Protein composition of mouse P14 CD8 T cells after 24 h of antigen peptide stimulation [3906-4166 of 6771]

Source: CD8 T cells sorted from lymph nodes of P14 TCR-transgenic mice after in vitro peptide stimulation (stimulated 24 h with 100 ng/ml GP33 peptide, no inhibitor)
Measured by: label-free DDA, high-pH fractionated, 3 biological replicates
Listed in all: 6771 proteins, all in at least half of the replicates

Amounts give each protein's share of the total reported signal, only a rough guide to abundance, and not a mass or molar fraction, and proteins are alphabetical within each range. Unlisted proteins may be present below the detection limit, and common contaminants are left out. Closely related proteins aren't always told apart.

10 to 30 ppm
Abhd10 – Palmitoyl-protein thioesterase ABHD10, mitochondrial
Abhd6 – Monoacylglycerol lipase ABHD6
Abi3 – ABI gene family member 3
Actr8 – Actin-related protein 8
Aftph – Aftiphilin
Agap2 – Arf-GAP with GTPase, ANK repeat and PH domain-containing protein 2
Aim2 – Interferon-inducible protein AIM2
Aldh6a1 – Methylmalonate-semialdehyde/malonate-semialdehyde dehydrogenase [acylating], mitochondrial
Aldoc – Fructose-bisphosphate aldolase C
Angel2 – Protein angel homolog 2
Ankrd46 – Ankyrin repeat domain-containing protein 46
Anln – Anillin
Ano6 – Anoctamin-6
Appbp2 – Amyloid protein-binding protein 2
Aptx – Aprataxin
Arih2 – E3 ubiquitin-protein ligase ARIH2
Arrdc1 – Arrestin domain-containing protein 1
Asap1 – Arf-GAP with SH3 domain, ANK repeat and PH domain-containing protein 1
Atp8b4 – Phospholipid-transporting ATPase
Atxn3 – Ataxin-3
B4galt1 – Beta-1,4-galactosyltransferase 1
Baiap2 – BAR/IMD domain-containing adapter protein 2
Baz2a – Bromodomain adjacent to zinc finger domain protein 2A
Bcs1l – Mitochondrial chaperone BCS1
Brap – BRCA1-associated protein
Bri3bp – BRI3-binding protein
Cab39l – Calcium-binding protein 39-like
Camsap1 – Calmodulin-regulated spectrin-associated protein 1
Cbll1 – E3 ubiquitin-protein ligase Hakai
Cbr4 – 3-oxoacyl-[acyl-carrier-protein] reductase
Cc2d1a – Coiled-coil and C2 domain-containing protein 1A
Cdca5 – Sororin
Cep135 – Centrosomal protein of 135 kDa
Chmp1a – Charged multivesicular body protein 1a
Cip2a – Protein CIP2A
Clasrp – CLK4-associating serine/arginine rich protein
Clptm1l – Lipid scramblase CLPTM1L
Cmah – Cytidine monophosphate-N-acetylneuraminic acid hydroxylase
Cnpy4 – Protein canopy homolog 4
Commd1 – COMM domain-containing protein 1
Commd10 – COMM domain-containing protein 10
Commd2 – COMM domain-containing protein 2
Coq5 – 2-methoxy-6-polyprenyl-1,4-benzoquinol methylase, mitochondrial
Cox5b – Cytochrome c oxidase subunit 5B, mitochondrial
Crk – Adapter molecule crk
Cyria – CYFIP-related Rac1 interactor A
Dcp2 – m7GpppN-mRNA hydrolase
Dctn5 – Dynactin subunit 5
Dctn6 – Dynactin subunit 6
Decr1 – 2,4-dienoyl-CoA reductase [(3E)-enoyl-CoA-producing], mitochondrial
Dffb – DNA fragmentation factor subunit beta
Dhcr7 – 7-dehydrocholesterol reductase
Dhrs7b – Dehydrogenase/reductase SDR family member 7B
Diaph2 – Protein diaphanous homolog 2
Dnajc10 – DnaJ homolog subfamily C member 10
Dnajc5 – DnaJ homolog subfamily C member 5
Dnm3 – Dynamin-3
Dnttip1 – Deoxynucleotidyltransferase terminal-interacting protein 1
Drap1 – Dr1-associated corepressor
Dtd1 – D-aminoacyl-tRNA deacylase 1
Dtl – Denticleless protein homolog
Dus1l – tRNA-dihydrouridine(16/17) synthase [NAD(P)(+)]-like
Dusp11 – RNA/RNP complex-1-interacting phosphatase
Efr3a – Protein EFR3 homolog A
Egln1 – Egl nine homolog 1
Ell – RNA polymerase II elongation factor ELL
Elovl5 – Very long chain fatty acid elongase 5
Erc1 – ELKS/Rab6-interacting/CAST family member 1
Ezh1 – Histone-lysine N-methyltransferase EZH1
Faap100 – Fanconi anemia core complex-associated protein 100
Fam177a1 – Protein FAM177A1
Fbxl6 – F-box/LRR-repeat protein 6
Fbxw11 – F-box/WD repeat-containing protein 11
Fntb – Protein farnesyltransferase subunit beta
Fosl2 – Fos-related antigen 2
Galm – Galactose mutarotase
Galt – Galactose-1-phosphate uridylyltransferase
Gemin2 – Gem-associated protein 2
Gigyf1 – GRB10-interacting GYF protein 1
Gins2 – DNA replication complex GINS protein PSF2
Gnpda2 – Glucosamine-6-phosphate deaminase 2
Golm1 – Golgi membrane protein 1
Gpalpp1 – GPALPP motifs-containing protein 1
Gramd1a – Protein Aster-A
Gss – Glutathione synthetase
Hectd3 – E3 ubiquitin-protein ligase HECTD3
Hikeshi – Protein Hikeshi
Hmgxb4 – High mobility group protein 2-like 1
Idi2 – Isopentenyl-diphosphate delta-isomerase 2
Impa2 – Inositol monophosphatase 2
Isca1 – Iron-sulfur cluster assembly 1 homolog, mitochondrial
Iscu – Iron-sulfur cluster assembly enzyme ISCU
Kdm2b – Lysine-specific demethylase 2B
Kdm5b – Lysine-specific demethylase 5B
Kdm6b – Lysine-specific demethylase 6B
Kif3b – Kinesin-like protein KIF3B
Ksr1 – Kinase suppressor of Ras 1
L3mbtl2 – Lethal(3)malignant brain tumor-like protein 2
L3mbtl3 – Lethal(3)malignant brain tumor-like protein 3
Lage3 – EKC/KEOPS complex subunit Lage3
Lars2 – Probable leucine--tRNA ligase, mitochondrial
Lef1 – Lymphoid enhancer-binding factor 1
Leng8 – Leukocyte receptor cluster member 8 homolog
Limk2 – LIM domain kinase 2
Magt1 – Dolichyl-diphosphooligosaccharide--protein glycosyltransferase subunit MAGT1
Mapkapk3 – MAP kinase-activated protein kinase 3
Mbp – Myelin basic protein
Mcat – Malonyl-CoA-acyl carrier protein transacylase, mitochondrial
Med15 – Mediator of RNA polymerase II transcription subunit 15
Med16 – Mediator of RNA polymerase II transcription subunit 16
Med4 – Mediator of RNA polymerase II transcription subunit 4
Mettl1 – tRNA (guanine-N(7)-)-methyltransferase
Mettl17 – Ribosome assembly protein METTL17, mitochondrial
Mfn2 – Mitofusin-2
Mien1 – Migration and invasion enhancer 1
Mob2 – MOB kinase activator 2
Mphosph9 – M-phase phosphoprotein 9
Mrpl48 – Large ribosomal subunit protein mL48
Mrps11 – Small ribosomal subunit protein uS11m
Mrps14 – Small ribosomal subunit protein uS14m
Mrps33 – Small ribosomal subunit protein mS33
Mterf3 – Transcription termination factor 3, mitochondrial
Mybl2 – Myb-related protein B
Myo1e – Unconventional myosin-Ie
Nab1 – NGFI-A-binding protein 1
Nabp1 – SOSS complex subunit B2
Nadk2 – NAD kinase 2, mitochondrial
Ncbp2 – Nuclear cap-binding protein subunit 2
Ndufc2 – NADH dehydrogenase [ubiquinone] 1 subunit C2
Nedd4l – E3 ubiquitin-protein ligase NEDD4-like
Nfatc3 – Nuclear factor of activated T-cells, cytoplasmic 3
Nkap/Nkapl – NF-kappa-B-activating protein
Nktr – NK-tumor recognition protein
Noct – Nocturnin
Nr2c2ap – Nuclear receptor 2C2-associated protein
Nrf1 – Nuclear respiratory factor 1
Nsrp1 – Nuclear speckle splicing regulatory protein 1
Nsun4 – 5-cytosine rRNA methyltransferase NSUN4
Nt5dc2 – 5'-nucleotidase domain containing 2
Nudt1 – Oxidized purine nucleoside triphosphate hydrolase
Nuf2 – Kinetochore protein Nuf2
Nxn – Nucleoredoxin
Ogfod1 – Prolyl 3-hydroxylase OGFOD1
Otud7b – OTU domain-containing protein 7B
Otulin – Ubiquitin thioesterase otulin
Pank4 – 4'-phosphopantetheine phosphatase
Papolg – Poly(A) polymerase gamma
Pdcl – Phosducin-like protein
Pde3b – cGMP-inhibited 3',5'-cyclic phosphodiesterase 3B
Pde6d – Retinal rod rhodopsin-sensitive cGMP 3',5'-cyclic phosphodiesterase subunit delta
Pdzd8 – PDZ domain-containing protein 8
Pef1 – Peflin
Pigo – GPI ethanolamine phosphate transferase 3, catalytic subunit
Pih1d1 – PIH1 domain-containing protein 1
Pitpnc1 – Cytoplasmic phosphatidylinositol transfer protein 1
Pitpnm1 – Membrane-associated phosphatidylinositol transfer protein 1
Poglut1 – Protein O-glucosyltransferase 1
Polr3g – DNA-directed RNA polymerase III subunit RPC7
Polr3h – DNA-directed RNA polymerase III subunit RPC8
Polrmt – DNA-directed RNA polymerase, mitochondrial
Ppm1d – Protein phosphatase 1D
Ppp2r5c – Serine/threonine-protein phosphatase 2A 56 kDa regulatory subunit gamma isoform
Prcp – Lysosomal Pro-X carboxypeptidase
Prf1 – Perforin-1
Psap – Prosaposin
Psmb9 – Proteasome subunit beta type-9
Pts – 6-pyruvoyl tetrahydrobiopterin synthase
Q922M7 – Ashwin
Qrsl1 – Glutamyl-tRNA(Gln) amidotransferase subunit A, mitochondrial
Ralgapb – Ral GTPase-activating protein subunit beta
Rbck1 – RanBP-type and C3HC4-type zinc finger-containing protein 1
Rbm33 – RNA-binding protein 33
Rbm42 – RNA-binding protein 42
Reep4 – Receptor expression-enhancing protein 4
Rgs1 – Regulator of G-protein signaling 1
Rin3 – Ras and Rab interactor 3
Riok3 – Serine/threonine-protein kinase RIO3
Rrn3 – RNA polymerase I-specific transcription initiation factor RRN3
Scaf1 – Splicing factor, arginine/serine-rich 19
Scyl3 – Protein-associating with the carboxyl-terminal domain of ezrin
Sdr39u1 – Epimerase family protein SDR39U1
Sec61g – Protein transport protein Sec61 subunit gamma
Selenoi – Ethanolaminephosphotransferase 1
Selenoo – Protein adenylyltransferase SelO, mitochondrial
Sell – L-selectin
Senp7 – Sentrin-specific protease 7
Sepsecs – O-phosphoseryl-tRNA(Sec) selenium transferase
Setd6 – N-lysine methyltransferase SETD6
Sgf29 – SAGA-associated factor 29
Sgo2a – Shugoshin 2A
Sil1 – Nucleotide exchange factor SIL1
Sinhcaf – SIN3-HDAC complex-associated factor
Skap1 – Src kinase-associated phosphoprotein 1
Slc25a22 – Mitochondrial glutamate carrier 1
Sp2 – Transcription factor Sp2
Sqle – Squalene monooxygenase
Srsf4 – Serine/arginine-rich splicing factor 4
Steep1 – STING ER exit protein
Stx6 – Syntaxin-6
Stxbp5 – Syntaxin-binding protein 5
Suds3 – Sin3 histone deacetylase corepressor complex component SDS3
Sumf2 – Inactive C-alpha-formylglycine-generating enzyme 2
Sumo3 – Small ubiquitin-related modifier 3
Tab1 – TGF-beta-activated kinase 1 and MAP3K7-binding protein 1
Tacc2 – Transforming acidic coiled-coil-containing protein 2
Taco1 – Translational activator of cytochrome c oxidase 1
Taf4 – TATA-box binding protein associated factor 4
Taf5l – TAF5-like RNA polymerase II p300/CBP-associated factor-associated factor 65 kDa subunit 5L
Tatdn1 – Deoxyribonuclease TATDN1
Tbc1d10b – TBC1 domain family member 10B
Tbpl1 – TATA box-binding protein-like 1
Telo2 – Telomere length regulation protein TEL2 homolog
Tmed4 – Transmembrane emp24 domain-containing protein 4
Tmem165 – Putative divalent cation/proton antiporter TMEM165
Tmem87a – Transmembrane protein 87A
Tmem97 – Sigma intracellular receptor 2
Tnks1bp1 – 182 kDa tankyrase-1-binding protein
Trabd – TraB domain-containing protein
Traf2 – TNF receptor-associated factor 2
Trappc2l – Trafficking protein particle complex subunit 2-like protein
Trex1 – Three-prime repair exonuclease 1
Trub1 – Pseudouridylate synthase TRUB1
Tsc2 – Tuberin
Tsr2 – Pre-rRNA-processing protein TSR2 homolog
Tssc4 – U5 small nuclear ribonucleoprotein TSSC4
Ttc38 – Tetratricopeptide repeat protein 38
Ttf1 – Transcription termination factor 1
Tti2 – TELO2-interacting protein 2
Ttpal – Alpha-tocopherol transfer protein-like
Ube2a – Ubiquitin-conjugating enzyme E2 A
Ube2j1 – Ubiquitin-conjugating enzyme E2 J1
Ube3b – Ubiquitin-protein ligase E3B
Ublcp1 – Ubiquitin-like domain-containing CTD phosphatase 1
Ubqln1 – Ubiquilin-1
Uqcr10 – Cytochrome b-c1 complex subunit 9
Vars2 – Valine--tRNA ligase, mitochondrial
Vbp1 – Prefoldin subunit 3
Vezf1 – Vascular endothelial zinc finger 1
Vps18 – Vacuolar protein sorting-associated protein 18 homolog
Vps33a – Vacuolar protein sorting-associated protein 33A
Vps41 – Vacuolar protein sorting-associated protein 41 homolog
Vps50 – Syndetin
Wars2 – Tryptophan--tRNA ligase, mitochondrial
Wdr11 – WD repeat-containing protein 11
Wipi2 – WD repeat domain phosphoinositide-interacting protein 2
Xiap – E3 ubiquitin-protein ligase XIAP
Xrcc4 – DNA repair protein XRCC4
Yeats2 – YEATS domain-containing protein 2
Yeats4 – YEATS domain-containing protein 4
Yif1b – Protein YIF1B
Zc3h7a – Zinc finger CCCH type containing 7 A
Zdhhc20 – Palmitoyltransferase ZDHHC20
Zeb1 – Zinc finger E-box-binding homeobox 1
Zfc3h1 – Zinc finger, C3H1-type containing
Znf219 – Zinc finger protein 219
Znf280d – Zinc finger protein 280D
Znf592 – Zinc finger protein 592
Znf593 – Zinc finger protein 593
Zyg11b – Protein zyg-11 homolog B

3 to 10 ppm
Hdac4 – Histone deacetylase 4
Mboat7 – Membrane-bound acylglycerophosphatidylinositol O-acyltransferase MBOAT7